**Targeted protein measurements in Arabidopsis thaliana seedlings 16 hours after flg22, independent experiment**

This is a separate experiment in which 10-day-old liquid-grown Arabidopsis thaliana Col-0 seedlings were treated with 1 µM flg22 for 16 hours and compared with untreated seedlings. flg22, a peptide from bacterial flagellin, is detected by the pattern-recognition receptor FLS2 and sets off immune signalling. Proteins were quantified by parallel reaction monitoring of preselected peptides.

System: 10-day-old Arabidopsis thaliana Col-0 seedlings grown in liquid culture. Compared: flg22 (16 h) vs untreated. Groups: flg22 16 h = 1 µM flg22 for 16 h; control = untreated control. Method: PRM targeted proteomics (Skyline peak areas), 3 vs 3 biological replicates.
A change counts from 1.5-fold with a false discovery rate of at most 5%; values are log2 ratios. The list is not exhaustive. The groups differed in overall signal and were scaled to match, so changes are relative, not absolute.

Of 66 proteins tested, 16 were higher and 3 lower in “flg22 16 h” than in “control”.

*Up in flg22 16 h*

| gene name | description | log2 ratio |
| --- | --- | --- |
| CYP83B1 | Cytochrome P450 83B1 | +2.1 |
| TSB1 | Tryptophan synthase beta chain 1, chloroplastic | +2.0 |
| PAL1 | Phenylalanine ammonia-lyase 1 | +1.8 |
| SOT16 | Cytosolic sulfotransferase 16 | +1.7 |
| TSA1 | Tryptophan synthase alpha chain, chloroplastic | +1.5 |
| IGPS | Indole-3-glycerol phosphate synthase, chloroplastic | +1.4 |
| PAT1 | Anthranilate phosphoribosyltransferase, chloroplastic | +1.2 |
| GGP1 | Gamma-glutamyl peptidase 1 | +1.1 |
| CYP73A5 | Trans-cinnamate 4-monooxygenase | +1.0 |
| NADP-ME2 | NADP-dependent malic enzyme 2 | +1.0 |
| 4CL1 | 4-coumarate--CoA ligase 1 | +1.0 |
| HACL | 2-hydroxyacyl-CoA lyase | +1.0 |
| UGT74B1 | UDP-glycosyltransferase 74B1 | +0.9 |
| BGLU26 | Beta-glucosidase 26, peroxisomal | +0.8 |
| G6PD6 | Glucose-6-phosphate 1-dehydrogenase 6, cytoplasmic | +0.7 |
| ALDH2C4 | Aldehyde dehydrogenase family 2 member C4 | +0.6 |

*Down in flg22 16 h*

| symbol | description | log2 ratio |
| --- | --- | --- |
| PDH-E1 ALPHA | Pyruvate dehydrogenase E1 component subunit alpha-3, chloroplastic | -0.9 |
| CYP83A1 | Cytochrome P450 83A1 | -0.8 |
| At3g55800 | Sedoheptulose-1,7-bisphosphatase, chloroplastic | -0.6 |

Enzymes of tryptophan and indole glucosinolate synthesis (CYP83B1, TSB1, TSA1, IGPS, PAT1, SOT16, UGT74B1, GGP1) and of phenylpropanoid metabolism (PAL1, CYP73A5, 4CL1) lead the increases. CYP83A1, which acts in the aliphatic glucosinolate branch, and the Calvin cycle enzyme sedoheptulose-1,7-bisphosphatase decrease.